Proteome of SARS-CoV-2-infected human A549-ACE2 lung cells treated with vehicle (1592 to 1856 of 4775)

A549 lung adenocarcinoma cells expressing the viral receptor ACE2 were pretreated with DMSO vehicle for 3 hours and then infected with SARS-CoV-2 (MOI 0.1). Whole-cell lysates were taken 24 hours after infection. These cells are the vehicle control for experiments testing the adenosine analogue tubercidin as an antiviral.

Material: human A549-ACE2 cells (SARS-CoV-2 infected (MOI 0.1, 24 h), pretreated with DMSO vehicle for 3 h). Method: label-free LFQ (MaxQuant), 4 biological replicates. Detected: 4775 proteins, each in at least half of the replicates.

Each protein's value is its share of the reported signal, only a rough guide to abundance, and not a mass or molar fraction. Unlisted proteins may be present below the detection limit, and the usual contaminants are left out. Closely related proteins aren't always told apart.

1592. HSBP1, Heat shock factor-binding protein 1	64 ppm
1593. SUMF2, Inactive C-alpha-formylglycine-generating enzyme 2	64 ppm
1594. CRTAP, Cartilage-associated protein	64 ppm
1595. TST, Thiosulfate sulfurtransferase	64 ppm
1596. SH3KBP1, SH3 domain-containing kinase-binding protein 1	64 ppm
1597. HEBP1, Heme-binding protein 1	64 ppm
1598. PPIF, Peptidyl-prolyl cis-trans isomerase F, mitochondrial	64 ppm
1599. RAB11FIP1, Rab11 family-interacting protein 1	64 ppm
1600. RELA, Transcription factor p65	64 ppm
1601. POLR2C, DNA-directed RNA polymerase II subunit RPB3	64 ppm
1602. CPD, Carboxypeptidase D	64 ppm
1603. FXR1, RNA-binding protein FXR1	64 ppm
1604. MRPS23, Small ribosomal subunit protein mS23	64 ppm
1605. CIT, Citron Rho-interacting kinase	64 ppm
1606. NIPSNAP2, Protein NipSnap homolog 2	64 ppm
1607. TIMM13, Mitochondrial import inner membrane translocase subunit Tim13	64 ppm
1608. NAE1, NEDD8-activating enzyme E1 regulatory subunit	64 ppm
1609. FLOT1, Flotillin-1	64 ppm
1610. UTP20, Small subunit processome component 20 homolog	63 ppm
1611. ZNF638, Zinc finger protein 638	63 ppm
1612. SYNPO, Synaptopodin	63 ppm
1613. SH3GL1, Endophilin-A2	63 ppm
1614. LANCL1, Glutathione S-transferase LANCL1	63 ppm
1615. PLPBP, Pyridoxal phosphate homeostasis protein	63 ppm
1616. MRPL14, Large ribosomal subunit protein uL14m	63 ppm
1617. YY1, Transcriptional repressor protein YY1	63 ppm
1618. PARN, Poly(A)-specific ribonuclease PARN	63 ppm
1619. CD59, CD59 glycoprotein	63 ppm
1620. HDHD5, Haloacid dehalogenase-like hydrolase domain-containing 5	63 ppm
1621. GNE, Bifunctional UDP-N-acetylglucosamine 2-epimerase/N-acetylmannosamine kinase	63 ppm
1622. ATP6V0D1, V-type proton ATPase subunit d 1	63 ppm
1623. GOLGA2, Golgin subfamily A member 2	63 ppm
1624. RFC5, Replication factor C subunit 5	63 ppm
1625. UCHL5, Ubiquitin carboxyl-terminal hydrolase isozyme L5	62 ppm
1626. SCYL1, N-terminal kinase-like protein	62 ppm
1627. PCK2, Phosphoenolpyruvate carboxykinase [GTP], mitochondrial	62 ppm
1628. ARPC4, Actin-related protein 2/3 complex subunit 4	62 ppm
1629. NUP205, Nuclear pore complex protein Nup205	62 ppm
1630. TBRG4, FAST kinase domain-containing protein 4	62 ppm
1631. PTBP3, Polypyrimidine tract-binding protein 3	62 ppm
1632. PPP3CA, Protein phosphatase 3 catalytic subunit alpha	62 ppm
1633. FAM107B, Protein FAM107B	62 ppm
1634. ATOX1, Copper transport protein ATOX1	62 ppm
1635. CNBP, CCHC-type zinc finger nucleic acid binding protein	62 ppm
1636. AP3D1, AP-3 complex subunit delta-1	62 ppm
1637. DDX54, ATP-dependent RNA helicase DDX54	62 ppm
1638. CELF1, CUGBP Elav-like family member 1	62 ppm
1639. CBX1, Chromobox protein homolog 1	62 ppm
1640. TTC1, Tetratricopeptide repeat protein 1	62 ppm
1641. DDX56, Probable ATP-dependent RNA helicase DDX56	62 ppm
1642. TIGAR, Fructose-2,6-bisphosphatase TIGAR	62 ppm
1643. PDXDC1, Pyridoxal-dependent decarboxylase domain-containing protein 1	62 ppm
1644. FAM136A, Protein FAM136A	62 ppm
1645. NT5DC1, 5'-nucleotidase domain-containing protein 1	62 ppm
1646. DHRS7, Dehydrogenase/reductase SDR family member 7	62 ppm
1647. METAP1, Methionine aminopeptidase 1	61 ppm
1648. EPS15L1, Epidermal growth factor receptor substrate 15-like 1	61 ppm
1649. MPRIP, Myosin phosphatase Rho-interacting protein	61 ppm
1650. STRBP, Spermatid perinuclear RNA-binding protein	61 ppm
1651. CPNE1, Copine-1	61 ppm
1652. CLASP2, CLIP-associating protein 2	61 ppm
1653. CDC73, Parafibromin	61 ppm
1654. PRKAR1A, cAMP-dependent protein kinase type I-alpha regulatory subunit	61 ppm
1655. GPKOW, G-patch domain and KOW motifs-containing protein	61 ppm
1656. GALK1, Galactokinase	61 ppm
1657. CLTB, Clathrin light chain B	61 ppm
1658. BAX, Apoptosis regulator BAX	61 ppm
1659. COX17, Cytochrome c oxidase copper chaperone	61 ppm
1660. VPS18, Vacuolar protein sorting-associated protein 18 homolog	61 ppm
1661. ANLN, Anillin	60 ppm
1662. TIMM9, Mitochondrial import inner membrane translocase subunit Tim9	60 ppm
1663. MRPL49, Large ribosomal subunit protein mL49	60 ppm
1664. XPO7, Exportin-7	60 ppm
1665. PBDC1, Protein PBDC1	60 ppm
1666. RSU1, Ras suppressor protein 1	60 ppm
1667. SHMT1, Serine hydroxymethyltransferase, cytosolic	60 ppm
1668. NTPCR, Cancer-related nucleoside-triphosphatase	60 ppm
1669. HDAC2, Histone deacetylase 2	60 ppm
1670. LARP4B, La-related protein 4B	60 ppm
1671. ERMP1, Endoplasmic reticulum metallopeptidase 1	60 ppm
1672. DHX29, ATP-dependent RNA helicase DHX29	60 ppm
1673. RO60, RNA-binding protein RO60	60 ppm
1674. SMARCE1, SWI/SNF-related matrix-associated actin-dependent regulator of chromatin subfamily E member 1	60 ppm
1675. FAM98B, Protein FAM98B	60 ppm
1676. UFD1, Ubiquitin recognition factor in ER-associated degradation protein 1	60 ppm
1677. BROX, BRO1 domain-containing protein BROX	60 ppm
1678. MRPL53, Large ribosomal subunit protein mL53	59 ppm
1679. DENND4C, DENN domain-containing protein 4C	59 ppm
1680. TBL2, Transducin beta-like protein 2	59 ppm
1681. STX7, Syntaxin-7	59 ppm
1682. ILK, Scaffold protein ILK	59 ppm
1683. FAM50A, Protein FAM50A	59 ppm
1684. EIF2B2, Translation initiation factor eIF2B subunit beta	59 ppm
1685. UQCRB, Cytochrome b-c1 complex subunit 7	59 ppm
1686. TMX3, Protein disulfide-isomerase TMX3	59 ppm
1687. PAFAH1B1, Platelet-activating factor acetylhydrolase IB subunit beta	59 ppm
1688. WDR43, WD repeat-containing protein 43	59 ppm
1689. NR3C1, Glucocorticoid receptor	59 ppm
1690. CTNNB1, Catenin beta-1	59 ppm
1691. PIN1, Peptidyl-prolyl cis-trans isomerase NIMA-interacting 1	58 ppm
1692. ATP1B3, Sodium/potassium-transporting ATPase subunit beta-3	58 ppm
1693. NDUFS6, NADH dehydrogenase [ubiquinone] iron-sulfur protein 6, mitochondrial	58 ppm
1694. RABGAP1, Rab GTPase-activating protein 1	58 ppm
1695. SH2D4A, SH2 domain-containing protein 4A	58 ppm
1696. TTLL12, Tubulin--tyrosine ligase-like protein 12	58 ppm
1697. LSS, Lanosterol synthase	58 ppm
1698. SRRM1, Serine/arginine repetitive matrix protein 1	58 ppm
1699. ARF6, ADP-ribosylation factor 6	58 ppm
1700. GIPC1, PDZ domain-containing protein GIPC1	58 ppm
1701. MRPL13, Large ribosomal subunit protein uL13m	58 ppm
1702. MTHFD1L, Monofunctional C1-tetrahydrofolate synthase, mitochondrial	58 ppm
1703. ACADSB, Short/branched chain specific acyl-CoA dehydrogenase, mitochondrial	58 ppm
1704. C11orf98, Uncharacterized protein C11orf98	58 ppm
1705. PRPSAP1, Phosphoribosyl pyrophosphate synthase-associated protein 1	58 ppm
1706. RTN3, Reticulon-3	58 ppm
1707. HMCES, Abasic site processing protein HMCES	58 ppm
1708. ATF7, Cyclic AMP-dependent transcription factor ATF-7	58 ppm, seen in 2 of 4
1709. GNPDA1, Glucosamine-6-phosphate deaminase 1	58 ppm
1710. UBQLN2, Ubiquilin-2	57 ppm
1711. NUP107, Nuclear pore complex protein Nup107	57 ppm
1712. VPS52, Vacuolar protein sorting-associated protein 52 homolog	57 ppm
1713. GRB2, Growth factor receptor-bound protein 2	57 ppm
1714. LRPAP1, Alpha-2-macroglobulin receptor-associated protein	57 ppm
1715. OCIAD2, OCIA domain-containing protein 2	57 ppm
1716. NLRP2, NACHT, LRR and PYD domains-containing protein 2	57 ppm
1717. POLDIP2, Polymerase delta-interacting protein 2	57 ppm
1718. NCAPG, Condensin complex subunit 3	57 ppm
1719. PPIL1, Peptidyl-prolyl cis-trans isomerase-like 1	57 ppm
1720. CZIB, CXXC motif containing zinc binding protein	57 ppm
1721. MRPL15, Large ribosomal subunit protein uL15m	57 ppm
1722. ITGB4, Integrin beta-4	57 ppm
1723. CD46, Membrane cofactor protein	57 ppm
1724. MTX1, Metaxin-1	57 ppm
1725. STUB1, E3 ubiquitin-protein ligase CHIP	57 ppm
1726. LYAR, Cell growth-regulating nucleolar protein	57 ppm
1727. FECH, Ferrochelatase, mitochondrial	56 ppm
1728. RBBP7, Histone-binding protein RBBP7	56 ppm
1729. MMAB, Corrinoid adenosyltransferase MMAB	56 ppm
1730. LIN7C, Protein lin-7 homolog C	56 ppm
1731. MBOAT7, Membrane-bound acylglycerophosphatidylinositol O-acyltransferase MBOAT7	56 ppm
1732. YARS2, Tyrosine--tRNA ligase, mitochondrial	56 ppm
1733. HIP1R, Huntingtin-interacting protein 1-related protein	56 ppm
1734. B2M, Beta-2-microglobulin	56 ppm
1735. PHF6, PHD finger protein 6	56 ppm
1736. BRD10, Uncharacterized bromodomain-containing protein 10	56 ppm
1737. RBM10, RNA-binding protein 10	56 ppm
1738. RAI14, Ankycorbin	56 ppm
1739. PPP1CB, Serine/threonine-protein phosphatase PP1-beta catalytic subunit	56 ppm
1740. SCARB1, Scavenger receptor class B member 1	56 ppm
1741. CIAO1, Probable cytosolic iron-sulfur protein assembly protein CIAO1	56 ppm
1742. XPO5, Exportin-5	56 ppm
1743. HACD3, Very-long-chain (3R)-3-hydroxyacyl-CoA dehydratase 3	56 ppm
1744. MRPS22, Small ribosomal subunit protein mS22	55 ppm
1745. EMC2, ER membrane protein complex subunit 2	55 ppm
1746. CIRBP, Cold-inducible RNA-binding protein	55 ppm
1747. TFAM, Transcription factor A, mitochondrial	55 ppm
1748. ETHE1, Persulfide dioxygenase ETHE1, mitochondrial	55 ppm
1749. MACROH2A2, Core histone macro-H2A.2	55 ppm
1750. APP, Amyloid-beta precursor protein	55 ppm
1751. GSK3A, Glycogen synthase kinase-3 alpha	55 ppm
1752. TACC1, Transforming acidic coiled-coil-containing protein 1	55 ppm
1753. TECR, Very-long-chain enoyl-CoA reductase	55 ppm
1754. NHLRC2, NHL repeat-containing protein 2	55 ppm
1755. DAZAP1, DAZ-associated protein 1	55 ppm
1756. CARHSP1, Calcium-regulated heat-stable protein 1	55 ppm
1757. VIPAS39, Spermatogenesis-defective protein 39 homolog	54 ppm
1758. ARL6IP5, PRA1 family protein 3	54 ppm
1759. EDC4, Enhancer of mRNA-decapping protein 4	54 ppm
1760. PIP4K2C, Phosphatidylinositol 5-phosphate 4-kinase type-2 gamma	54 ppm
1761. SPCS3, Signal peptidase complex subunit 3	54 ppm
1762. UBLCP1, Ubiquitin-like domain-containing CTD phosphatase 1	54 ppm
1763. NUDT1, Oxidized purine nucleoside triphosphate hydrolase	54 ppm
1764. PARP4, Protein mono-ADP-ribosyltransferase PARP4	54 ppm
1765. PUS1, Pseudouridylate synthase 1 homolog	54 ppm
1766. SUPT6H, Transcription elongation factor SPT6	54 ppm
1767. CEMIP2, Cell surface hyaluronidase CEMIP2	54 ppm
1768. TES, Testin	54 ppm
1769. STIM1, Stromal interaction molecule 1	54 ppm
1770. DNM2, Dynamin-2	54 ppm
1771. ARHGEF1, Rho guanine nucleotide exchange factor 1	54 ppm
1772. PRPS2, Ribose-phosphate pyrophosphokinase 2	54 ppm
1773. NENF, Neudesin	54 ppm
1774. ABCD3, ATP-binding cassette sub-family D member 3	54 ppm
1775. ERGIC3, Endoplasmic reticulum-Golgi intermediate compartment protein 3	54 ppm
1776. Mgu, Uroporphyrinogen-III synthase	54 ppm
1777. DHFR, Dihydrofolate reductase	53 ppm
1778. TYMS, Thymidylate synthase	53 ppm
1779. ELP1, Elongator complex protein 1	53 ppm
1780. MSH3, DNA mismatch repair protein Msh3	53 ppm
1781. NOSIP, Nitric oxide synthase-interacting protein	53 ppm
1782. EXOC7, Exocyst complex component 7	53 ppm
1783. LAS1L, Ribosomal biogenesis protein LAS1L	53 ppm
1784. STAM, Signal transducing adapter molecule 1	53 ppm
1785. RAP1GDS1, Rap1 GTPase-GDP dissociation stimulator 1	53 ppm
1786. PCYOX1, Prenylcysteine oxidase 1	53 ppm
1787. TBCD, Tubulin-specific chaperone D	53 ppm
1788. FAM114A1, Protein NOXP20	53 ppm
1789. MARCKSL1, MARCKS-related protein	53 ppm
1790. EARS2, Nondiscriminating glutamyl-tRNA synthetase EARS2, mitochondrial	53 ppm
1791. CA2, Carbonic anhydrase 2	53 ppm
1792. MVD, Diphosphomevalonate decarboxylase	52 ppm
1793. SPINT2, Kunitz-type protease inhibitor 2	52 ppm
1794. DNTTIP2, Deoxynucleotidyltransferase terminal-interacting protein 2	52 ppm
1795. ADA, Adenosine deaminase	52 ppm
1796. FHL2, Four and a half LIM domains protein 2	52 ppm
1797. ERLIN1, Erlin-1	52 ppm
1798. UBL5, Ubiquitin-like protein 5	52 ppm
1799. NDUFA2, NADH dehydrogenase [ubiquinone] 1 alpha subcomplex subunit 2	52 ppm
1800. CD99L2, CD99 antigen-like protein 2	52 ppm
1801. SFXN3, Sideroflexin-3	52 ppm
1802. SMCHD1, Structural maintenance of chromosomes flexible hinge domain-containing protein 1	52 ppm
1803. EHBP1, EH domain-binding protein 1	52 ppm
1804. MRPL37, Large ribosomal subunit protein mL37	52 ppm
1805. TMEM214, Transmembrane protein 214	52 ppm
1806. CHCHD4, Mitochondrial intermembrane space import and assembly protein 40	52 ppm
1807. MRPS9, Small ribosomal subunit protein uS9m	52 ppm
1808. TRMT6, tRNA (adenine(58)-N(1))-methyltransferase non-catalytic subunit TRM6	52 ppm
1809. SRSF10, Serine/arginine-rich splicing factor 10	52 ppm
1810. EFL1, Elongation factor-like GTPase 1	52 ppm
1811. CHMP2A, Charged multivesicular body protein 2a	51 ppm
1812. CYCS, Cytochrome c	51 ppm
1813. SCAF11, Protein SCAF11	51 ppm
1814. LMCD1, LIM and cysteine-rich domains protein 1	51 ppm
1815. SYMPK, Symplekin	51 ppm
1816. FNTA, Protein farnesyltransferase/geranylgeranyltransferase type-1 subunit alpha	51 ppm
1817. GAR1, H/ACA ribonucleoprotein complex subunit 1	51 ppm
1818. NCOR2, Nuclear receptor corepressor 2	51 ppm
1819. PTCD3, Small ribosomal subunit protein mS39	51 ppm
1820. PITPNB, Phosphatidylinositol transfer protein beta isoform	51 ppm
1821. AHCTF1, Protein ELYS	51 ppm
1822. NCOA5, Nuclear receptor coactivator 5	51 ppm
1823. OGT, UDP-N-acetylglucosamine--peptide N-acetylglucosaminyltransferase 110 kDa subunit	51 ppm
1824. ACTL6A, Actin-like protein 6A	50 ppm
1825. HEBP2, Heme-binding protein 2	50 ppm
1826. FKBP5, Peptidyl-prolyl cis-trans isomerase FKBP5	50 ppm
1827. CEP350, Centrosome-associated protein 350	50 ppm, seen in 2 of 4
1828. VTA1, Vacuolar protein sorting-associated protein VTA1 homolog	50 ppm
1829. PRXL2A, Peroxiredoxin-like 2A	50 ppm
1830. SF3B4, Splicing factor 3B subunit 4	50 ppm
1831. TRNT1, CCA tRNA nucleotidyltransferase 1, mitochondrial	50 ppm
1832. POLR1G, DNA-directed RNA polymerase I subunit RPA34	50 ppm
1833. CAVIN2, Caveolae-associated protein 2	50 ppm
1834. DIABLO, Diablo IAP-binding mitochondrial protein	50 ppm
1835. PTPRF, Receptor-type tyrosine-protein phosphatase F	50 ppm
1836. TMCO1, Calcium load-activated calcium channel	50 ppm
1837. BOD1L1, Biorientation of chromosomes in cell division protein 1-like 1	50 ppm
1838. AP1G1, AP-1 complex subunit gamma-1	50 ppm
1839. CUX1, Homeobox protein cut-like 1	50 ppm
1840. EXOSC6, Exosome complex component MTR3	49 ppm
1841. SLC16A1, Monocarboxylate transporter 1	49 ppm
1842. EIF2B3, Translation initiation factor eIF2B subunit gamma	49 ppm
1843. MIA3, Transport and Golgi organization protein 1 homolog	49 ppm
1844. PVR, Poliovirus receptor	49 ppm
1845. CPT2, Carnitine O-palmitoyltransferase 2, mitochondrial	49 ppm
1846. UTRN, Utrophin	49 ppm
1847. ARF5, ADP-ribosylation factor 5	49 ppm
1848. ABCC2, ATP-binding cassette sub-family C member 2	49 ppm
1849. HDAC7, Histone deacetylase 7	49 ppm
1850. ATP6V1H, V-type proton ATPase subunit H	49 ppm
1851. AP2A2, AP-2 complex subunit alpha-2	49 ppm
1852. HSPG2, Basement membrane-specific heparan sulfate proteoglycan core protein	49 ppm
1853. MMS19, MMS19 nucleotide excision repair protein homolog	49 ppm
1854. BMS1, Ribosome biogenesis protein BMS1 homolog	49 ppm
1855. SMARCA1, SWI/SNF-related matrix-associated actin-dependent regulator of chromatin subfamily A member 1	49 ppm
1856. SKIC8, Superkiller complex protein 8	49 ppm